**A0A0D3BJ97 Peptidyl-prolyl cis-trans isomerase in Brassica oleracea**

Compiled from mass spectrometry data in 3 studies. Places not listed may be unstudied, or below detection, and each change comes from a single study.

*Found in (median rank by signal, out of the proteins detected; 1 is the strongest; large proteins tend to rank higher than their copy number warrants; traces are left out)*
fermented cabbage (microbial community with Brassica oleracea)	#170 of 1000 (1 study)
leaf	#2200 of 5200 (1 study)

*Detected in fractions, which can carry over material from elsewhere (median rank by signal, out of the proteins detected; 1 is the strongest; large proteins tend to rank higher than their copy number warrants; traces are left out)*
apoplast, extracellular vesicles	#190 of 890 (1 study)